== Homo sapiens GLS (Glutaminase kidney isoform, mitochondrial) (entries 1 to 276 of 1104) ==

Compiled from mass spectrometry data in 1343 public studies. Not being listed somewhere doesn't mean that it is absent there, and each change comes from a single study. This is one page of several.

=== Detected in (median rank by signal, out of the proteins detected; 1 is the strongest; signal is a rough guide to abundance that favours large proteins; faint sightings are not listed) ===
* RCC4 cells [no. 54 of 6300 (1 study)]
* ACHN cells [no. 47 of 3400 (1 study)]
* proximal tubular epithelial cells [no. 93 of 6400 (1 study)]
* RH36 cells [no. 95 of 4300 (1 study)]
* premotor cortex [no. 90 of 3700 (1 study)]
* hepatic stellate cells [no. 120 of 6400 (1 study)]
* LS1034 cells [no. 140 of 7900 (1 study)]
* kidney tubular epithelial cells [no. 160 of 9200 (1 study)]
* 786-O cells [no. 74 of 1600 (3 studies, 9 to 110)]
* SW1710 cells [no. 100 of 2500 (1 study)]
* hippocampal graft (Homo sapiens with Mus musculus) [no. 180 of 7600 (1 study)]
* valve interstitial cells [no. 180 of 7600 (1 study)]
* temporal cortex [no. 160 of 4800 (2 studies, 140 to 170)]
* SK-OV-3 cells [no. 140 of 3900 (5 studies, 120 to 470)]
* RPTEC/TERT1 cells [no. 150 of 4000 (1 study)]
* kidney tubulointerstitium [no. 200 of 6800 (1 study)]
* cerebral cortex [no. 190 of 5500 (5 studies, 160 to 360)]
* HUVEC-CS cells [no. 200 of 5900 (1 study)]
* A-498 cells [no. 190 of 5300 (2 studies, 100 to 270)]
* SKOV3-IP1 cells [no. 200 of 6300 (1 study)]
* A549 cells (Homo sapiens with Human adenovirus C serotype 5) [no. 190 of 5600 (1 study)]
* Caki-2 cells [no. 120 of 2100 (2 studies, 96 to 140)]
* amniotic fluid cells [no. 140 of 2700 (1 study)]
* lymphoma cell lines [no. 260 of 9100 (1 study)]
* SK-MEL-28 cells [no. 230 of 7000 (2 studies, 200 to 260)]
* HSMM-C3 cells [no. 180 of 4100 (1 study)]
* DU145 cells [no. 230 of 6200 (2 studies, 150 to 300)]
* JHOC-5 cells [no. 240 of 6900 (2 studies, 210 to 280)]
* renal proximal tubular epithelial cells (Homo sapiens with BK polyomavirus) [no. 270 of 7500 (1 study)]
* prefrontal cortex [no. 220 of 5000 (2 studies, 130 to 320)]
* K029A cells [no. 260 of 6600 (1 study)]
* NCI-H1650 cells [no. 180 of 3300 (1 study)]
* UMRC-2 cells [no. 160 of 2400 (1 study)]
* NCI-H1975 cells [no. 250 of 5500 (2 studies, 140 to 360)]
* NCH82 cells [no. 180 of 2600 (1 study)]
* HMC3 cells [no. 310 of 8100 (2 studies, 200 to 420)]
* WM239A cells [no. 290 of 7200 (1 study)]
* renal proximal tubular epithelial cells [no. 310 of 7500 (1 study)]
* Caki-1 cells [no. 170 of 2200 (3 studies, 81 to 400)]
* SK-N-SH cells [no. 210 of 3300 (1 study)]
* ABC-1 cells [no. 210 of 3300 (1 study)]
* sensorimotor cortex [no. 210 of 3200 (1 study)]
* perirhinal cortex [no. 260 of 4900 (1 study)]
* 92-1 cells [no. 200 of 2900 (1 study)]
* SCaBER cells [no. 280 of 5400 (1 study)]
* bone marrow mesenchymal stromal cells [no. 280 of 4800 (2 studies, 270 to 280)]
* SU.86.86 cells [no. 360 of 7900 (1 study)]
* low-grade serous ovarian cancer cells [no. 230 of 3400 (1 study)]
* middle temporal gyrus [no. 230 of 3200 (1 study)]
* PEO1 cells [no. 320 of 6300 (1 study)]
* NCI-H929 cells [no. 380 of 8500 (1 study)]
* bladder cancer cell lines [no. 300 of 4900 (1 study)]
* H226 cells [no. 240 of 3100 (1 study)]
* H1975 cells [no. 240 of 3000 (1 study)]
* hippocampus [no. 290 of 4100 (4 studies, 230 to 400)]
* myoblasts (Homo sapiens with Zika virus) [no. 260 of 3300 (1 study)]
* ERα-CALUX cells [no. 320 of 4700 (1 study)]
* ACH-3P cells [no. 240 of 2600 (1 study)]
* NCI-H838 cells [no. 260 of 3100 (1 study)]
* SK-N-SH cells (Homo sapiens with Japanese encephalitis virus) [no. 270 of 3200 (1 study)]
* KGN cells [no. 310 of 4100 (3 studies, 300 to 330)]
* QH cells [no. 290 of 3500 (1 study)]
* HEL cells [no. 360 of 5500 (1 study)]
* SK-N-SH cells (Homo sapiens with West Nile virus) [no. 280 of 3200 (1 study)]
* cerebellum [no. 300 of 3700 (5 studies, 120 to 970)]
* HK-2 cells [no. 330 of 4600 (2 studies, 44 to 620)]
* mammary epithelial and breast cancer cell lines [no. 330 of 4300 (1 study)]
* myotubes [no. 260 of 2500 (3 studies, 220 to 800)]
* IGROV1 cells [no. 370 of 5200 (1 study)]
* 451Lu cells [no. 320 of 4000 (1 study)]
* RMG-1 cells [no. 260 of 2500 (1 study)]
* SW1990 cells [no. 440 of 7000 (1 study)]
* retina [no. 340 of 4100 (2 studies, 330 to 340)]
* fibroblasts [no. 400 of 5700 (6 studies, 270 to 920)]
* A549 cells (Homo sapiens with Influenza B virus) [no. 390 of 5300 (1 study)]
* RD cells [no. 470 of 7700 (2 studies, 220 to 720)]
* 1321N1 cells [no. 560 of 11000 (1 study)]
* parietal cortex [no. 330 of 3700 (1 study)]
* cultured cancer cells [no. 500 of 8300 (1 study)]
* amygdala [no. 230 of 1700 (1 study)]
* organotypic epidermis [no. 460 of 6700 (1 study)]
* temporal lobe [no. 350 of 3800 (1 study)]
* LX-2 cells [no. 490 of 7300 (2 studies, 410 to 560)]
* CD4+ CAR-T cells [no. 410 of 5100 (1 study)]
* low-grade serous ovarian carcinoma cell lines [no. 420 of 5500 (1 study)]
* cultured breast cell line [no. 480 of 6900 (1 study)]
* AsPC-1 cells [no. 370 of 4000 (3 studies, 230 to 560)]
* chronic lymphocytic leukemia cells [no. 360 of 3800 (3 studies, 330 to 670)]
* HFFF-TERT fibroblasts (Homo sapiens with human cytomegalovirus) [no. 440 of 5800 (1 study)]
* SW1463 cells [no. 550 of 8600 (1 study)]
* CD8+ CAR-T cells [no. 470 of 6400 (1 study)]
* kidney [no. 310 of 2700 (10 studies, middle half 230 to 680)]
* OMM2.3 cells [no. 340 of 3300 (1 study)]
* occipital cortex [no. 370 of 3800 (1 study)]
* podocytes [no. 310 of 2700 (2 studies, 220 to 400)]
* dorsolateral prefrontal cortex [no. 330 of 2800 (1 study)]
* ARPE-19 cells [no. 500 of 6600 (2 studies, 370 to 630)]
* MEG-01 cells [no. 530 of 7300 (2 studies, 320 to 740)]
* bone marrow stromal cells [no. 330 of 2800 (2 studies, 310 to 350)]
* BJ-5ta cells [no. 500 of 6400 (1 study)]
* Tig120 fibroblasts [no. 360 of 3500 (1 study)]
* internal thoracic artery endothelial cells [no. 340 of 3000 (1 study)]
* Caco-2 cells [no. 430 of 4900 (6 studies, 240 to 1500)]
* SK-MEL-239 cells [no. 420 of 4700 (1 study)]
* frontal cortex [no. 370 of 3500 (6 studies, 120 to 1100)]
* CA1 region of hippocampus [no. 460 of 5300 (1 study)]
* mesenchymal stem cells [no. 440 of 4800 (4 studies, 280 to 2200)]
* dentate gyrus [no. 440 of 4900 (1 study)]
* SD-1 cells [no. 480 of 5700 (1 study)]
* 1411H cells [no. 290 of 2100 (1 study)]
* tumor-associated macrophages [no. 440 of 4700 (2 studies, 310 to 570)]
* OCI-Ly1 cells [no. 580 of 7900 (1 study)]
* KCNR cells [no. 610 of 8700 (1 study)]
* iPSC-derived cortical neurons [no. 440 of 4600 (1 study)]
* bone marrow stromal stem cells [no. 400 of 3700 (1 study)]
* brain [no. 410 of 3800 (7 studies, 180 to 2200)]
* SF188 cells [no. 350 of 2800 (1 study)]
* HFF cells infected with parasites (Toxoplasma gondii with Homo sapiens) [no. 430 of 4000 (1 study)]
* monocyte-derived mature dendritic cells [no. 420 of 3900 (1 study)]
* U2OS cells [no. 480 of 4800 (20 studies, middle half 340 to 600)]
* mature monocyte-derived dendritic cells [no. 420 of 3800 (1 study)]
* ovarian clear cell carcinoma cells [no. 540 of 6100 (1 study)]
* mature monocyte-derived dendritic cells (Homo sapiens with human herpesvirus 1) [no. 420 of 3800 (1 study)]
* luminal progenitor cells [no. 530 of 5800 (1 study)]
* ECRF24 cells [no. 400 of 3300 (1 study)]
* adipose-derived stem cells [no. 380 of 3100 (1 study)]
* breast cell lines [no. 340 of 2300 (1 study)]
* HFF-1 cells (Homo sapiens with Human betaherpesvirus 5) [no. 500 of 5100 (1 study)]
* BE(2)-C cells [no. 520 of 5400 (2 studies, 440 to 590)]
* Caco-2 cells (Homo sapiens with Severe acute respiratory syndrome coronavirus 2) [no. 500 of 5100 (4 studies, 460 to 1500)]
* entorhinal cortex [no. 490 of 4800 (1 study)]
* HFFF-TERT fibroblasts (Homo sapiens with Vaccinia virus) [no. 590 of 6900 (2 studies, 570 to 610)]
* A549 cells (Homo sapiens with Influenza A virus) [no. 600 of 7100 (4 studies, 540 to 780)]
* mature monocyte-derived dendritic cells (Homo sapiens with human herpesvirus 2) [no. 440 of 3800 (1 study)]
* 1BR3-hTERT cells [no. 620 of 7400 (1 study)]
* intestinal epithelial cell monolayers [no. 540 of 5500 (1 study)]
* monocyte-derived mature dendritic cells (Homo sapiens with Human alphaherpesvirus 2) [no. 460 of 3900 (1 study)]
* Hs 578T cells [no. 550 of 5600 (2 studies, 250 to 860)]
* kidney tubules [no. 520 of 5000 (1 study)]
* HFFF-TERT fibroblasts [no. 610 of 6900 (2 studies, 580 to 640)]
* brain parenchyma [no. 180 of 570 (1 study)]
* A549 cells (Homo sapiens with Severe acute respiratory syndrome coronavirus 2) [no. 470 of 4100 (4 studies, 260 to 1000)]
* A549 cells [no. 580 of 6200 (32 studies, middle half 400 to 850)]
* HLE-B3 cells [no. 510 of 4600 (1 study)]
* SK-N-BE(2) cells [no. 610 of 6600 (2 studies, 580 to 640)]
* SK-MEL-2 cells [no. 610 of 6600 (1 study)]
* lymphoblastoid cells [no. 450 of 3600 (2 studies, 420 to 490)]
* monocyte-derived mature dendritic cells (Homo sapiens with Human alphaherpesvirus 1) [no. 470 of 3900 (1 study)]
* mesangial cells [no. 630 of 6800 (1 study)]
* HPNE cells [no. 540 of 4900 (1 study)]
* HK-2 cells (Homo sapiens with Severe acute respiratory syndrome coronavirus 2) [no. 500 of 4300 (1 study)]
* HCC827 cells [no. 520 of 4500 (2 studies, 380 to 650)]
* Purkinje cells [no. 450 of 3400 (1 study)]
* OECM-1 cells [no. 630 of 6700 (1 study)]
* Calu-3 cells [no. 660 of 7400 (2 studies, 490 to 840)]
* dermal fibroblasts [no. 560 of 5300 (10 studies, middle half 370 to 570)]
* SiHa cells [no. 290 of 1400 (1 study)]
* lung microvascular endothelial cells [no. 530 of 4600 (1 study)]
* osteosarcoma cells [no. 660 of 7100 (1 study)]
* A549 cells (Homo sapiens with Simian adenovirus Y25 with Severe acute respiratory syndrome coronavirus 2) [no. 630 of 6400 (1 study)]
* LM3 cells [no. 580 of 5300 (1 study)]
* induced regulatory T cells [no. 470 of 3500 (1 study)]
* H441 cells [no. 690 of 7600 (3 studies, 320 to 1300)]
* fibroblasts (Homo sapiens with Murine respirovirus) [no. 680 of 7300 (1 study)]
* B-ALL cells [no. 340 of 1800 (1 study)]
* dermal microvascular endothelial cells [no. 660 of 6700 (2 studies, 410 to 900)]
* substantia nigra [no. 460 of 3200 (4 studies, 260 to 1000)]
* gastric tumor tissue immune cells [no. 330 of 1600 (1 study)]
* hTERT-BJ-5ta fibroblasts [no. 390 of 2300 (1 study)]
* CaOV3 cells [no. 580 of 5000 (1 study)]
* BLM cells [no. 720 of 7700 (1 study)]
* SNU-C5 cells (Homo sapiens with Escherichia coli) [no. 780 of 9100 (1 study)]
* skin fibroblasts [no. 520 of 4100 (9 studies, middle half 390 to 670)]
* SET-2 cells [no. 640 of 5900 (1 study)]
* kidney cortex [no. 560 of 4600 (2 studies, 240 to 880)]
* LS180 cells [no. 860 of 11000 (1 study)]
* brainstem [no. 520 of 4000 (1 study)]
* memory T cells [no. 620 of 5500 (1 study)]
* CD4+CCR6+ T cells [no. 590 of 5000 (1 study)]
* HFF-1 cells (Homo sapiens with Monkeypox virus) [no. 460 of 3000 (1 study)]
* temporal artery [no. 550 of 4200 (1 study)]
* HepG2 cells [no. 650 of 5800 (21 studies, middle half 490 to 770)]
* MO3.13 cells [no. 370 of 1800 (4 studies, 230 to 550)]
* BJ fibroblasts [no. 430 of 2500 (1 study)]
* SK-N-BE(2)-C cells [no. 590 of 4700 (1 study)]
* SNU-C5 cells [no. 770 of 8000 (1 study)]
* myoblasts [no. 450 of 2700 (2 studies, 260 to 640)]
* motor cortex [no. 480 of 3000 (1 study)]
* olfactory neuroepithelial cells [no. 470 of 2900 (1 study)]
* KURAMOCHI cells [no. 620 of 5100 (1 study)]
* U251 cells [no. 650 of 5400 (3 studies, 560 to 770)]
* BPH1 cells [no. 350 of 1600 (1 study)]
* NCM460 cells [no. 320 of 1300 (1 study)]
* JSQ-3 cells [no. 500 of 3300 (1 study)]
* A673 cells [no. 680 of 5900 (2 studies, 670 to 700)]
* Mast97 cells [no. 830 of 8700 (1 study)]
* SW480 and SW620 cells [no. 540 of 3700 (1 study)]
* HFFF2 cells [no. 730 of 6700 (1 study)]
* white matter [no. 400 of 2000 (6 studies, 140 to 590)]
* articular chondrocytes [no. 760 of 7200 (1 study)]
* iPSC-derived endothelial cells [no. 740 of 6700 (1 study)]
* fibroblasts (Homo sapiens with human cytomegalovirus) [no. 730 of 6600 (1 study)]
* myospheres [no. 450 of 2500 (1 study)]
* HFF-1 cells [no. 620 of 4700 (4 studies, 420 to 840)]
* glioblastoma stem cells [no. 490 of 2900 (2 studies, 390 to 590)]
* AMO-1 cells [no. 570 of 3900 (2 studies, 400 to 750)]
* BT-20 cells [no. 710 of 6000 (2 studies, 610 to 800)]
* occipital artery [no. 590 of 4200 (1 study)]
* SCC-25 cells [no. 520 of 3300 (1 study)]
* C-28/I2 cells [no. 560 of 3800 (1 study)]
* H1299 cells [no. 780 of 7300 (3 studies, 700 to 1900)]
* NCI-H2030 cells [no. 690 of 5600 (2 studies, 390 to 990)]
* astrocytes (Homo sapiens with Human immunodeficiency virus 1 with Severe acute respiratory syndrome coronavirus 2) [no. 690 of 5600 (1 study)]
* AC16 cells [no. 740 of 6500 (2 studies, 690 to 790)]
* SUM159PT cells [no. 690 of 5600 (6 studies, 450 to 1600)]
* THP-1 macrophages (Homo sapiens with Vaccinia virus) [no. 780 of 7200 (1 study)]
* SW480 cells [no. 750 of 6500 (9 studies, middle half 610 to 840)]
* SK-N-BE(2) cells (Homo sapiens with Human alphaherpesvirus 3) [no. 700 of 5600 (1 study)]
* GAMG cells [no. 780 of 7000 (2 studies, 770 to 790)]
* DAOY cells [no. 720 of 5900 (2 studies, 500 to 940)]
* PSN1 cells [no. 880 of 8900 (1 study)]
* liver sinusoidal endothelial cells [no. 780 of 6800 (1 study)]
* MNT-1 cells [no. 720 of 5800 (2 studies, 480 to 960)]
* NLF cells [no. 570 of 3600 (1 study)]
* HEL92.1.7 cells [no. 730 of 5800 (1 study)]
* HFFF-TERT fibroblasts (Homo sapiens with Human betaherpesvirus 5) [no. 810 of 7000 (2 studies, 440 to 1200)]
* HUVEC [no. 750 of 6000 (7 studies, 350 to 1400)]
* MAST109 cells [no. 900 of 8700 (1 study)]
* hepatocyte-like cells [no. 550 of 3300 (1 study)]
* prostate cancer cells [no. 650 of 4500 (4 studies, 580 to 2200)]
* epidermal keratinocytes [no. 520 of 2900 (3 studies, 370 to 1400)]
* HBLAK cells [no. 480 of 2400 (1 study)]
* HSC-6 cells [no. 550 of 3200 (1 study)]
* HCCLM3 cells [no. 740 of 5800 (1 study)]
* naive T cells [no. 710 of 5400 (1 study)]
* GSC456 glioblastoma stem cells [no. 820 of 7000 (1 study)]
* RKO cells [no. 710 of 5200 (9 studies, middle half 620 to 770)]
* induced neurons [no. 750 of 5900 (5 studies, 450 to 1100)]
* HL-60 cells [no. 720 of 5400 (5 studies, 510 to 2700)]
* RC-K8 cells [no. 870 of 7800 (1 study)]
* HT-1080 cells [no. 700 of 5000 (5 studies, 470 to 950)]
* astrocytes (Homo sapiens with Severe acute respiratory syndrome coronavirus 2) [no. 750 of 5600 (1 study)]
* microglia [no. 860 of 7200 (1 study)]
* UPMM3 cells [no. 570 of 3200 (1 study)]
* exocrine pancreas [no. 780 of 5800 (2 studies, 570 to 980)]
* SCC13 cells [no. 680 of 4400 (1 study)]
* bone marrow mesenchymal stem cells [no. 650 of 4000 (3 studies, 450 to 1200)]
* OMM2.5 cells [no. 600 of 3400 (1 study)]
* MEL202 R625G-DEG cells [no. 910 of 7900 (1 study)]
* fibroblasts (Homo sapiens with Human betaherpesvirus 5) [no. 860 of 6900 (1 study)]
* A549-ACE2 cells (Homo sapiens with Severe acute respiratory syndrome-related coronavirus) [no. 780 of 5700 (1 study)]
* pancreatic duct-like organoids [no. 750 of 5200 (2 studies, 680 to 810)]
* jejunal enterocytes [no. 820 of 6200 (1 study)]
* EA.hy926 cells [no. 930 of 7900 (2 studies, 710 to 1100)]
* MDA-MB-435 cells [no. 470 of 2000 (1 study)]
* MFM223 and MDA-MB-231 cells [no. 870 of 6900 (1 study)]
* granulosa cells [no. 660 of 4000 (4 studies, 260 to 1300)]
* U1 cells (Homo sapiens with Human immunodeficiency virus 1) [no. 840 of 6400 (1 study)]
* Huh7 cells [no. 890 of 7200 (11 studies, middle half 770 to 1100)]
* cancer-associated fibroblasts [no. 870 of 6700 (2 studies, 520 to 1200)]
* gastric cancer cell lines [no. 920 of 7500 (1 study)]
* RS4;11 cells [no. 820 of 5800 (1 study)]
* cartilage chondrocytes [no. 600 of 3100 (1 study)]
* SKM-1 cells [no. 830 of 6000 (1 study)]
* PC-3 cells [no. 780 of 5200 (9 studies, middle half 540 to 1100)]
* monocyte-derived macrophages [no. 670 of 3900 (10 studies, middle half 520 to 890)]
* tubulointerstitium [no. 390 of 1300 (1 study)]
* H4 neuroglioma cells [no. 640 of 3500 (1 study)]
* TT cells [no. 980 of 8100 (1 study)]
* olfactory bulb [no. 600 of 3000 (2 studies, 380 to 820)]
* NB4 cells [no. 760 of 4900 (2 studies, 720 to 810)]
* CD4+ T cells [no. 780 of 5200 (4 studies, 350 to 920)]
* iPSC-derived neurons [no. 900 of 6800 (6 studies, 560 to 1500)]
* Hs 766T cells [no. 540 of 2400 (2 studies, 480 to 600)]
* SiHa cells (Homo sapiens with Human papillomavirus type 16) [no. 690 of 3900 (1 study)]
* iPSC-derived cardiomyocytes [no. 860 of 6000 (7 studies, 620 to 1900)]